26 kDa cell surface protein TAPA-1 (rCG_47614), Rattus norvegicus

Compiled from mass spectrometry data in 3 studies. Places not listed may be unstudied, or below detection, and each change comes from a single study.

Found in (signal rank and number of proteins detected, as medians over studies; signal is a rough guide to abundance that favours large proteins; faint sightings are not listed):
biotube graft	#550 of 1600 (1 study)
cardiomyocytes	#1500 of 4000 (1 study)
cardiomyocyte-neuron co-culture	#1300 of 2500 (1 study)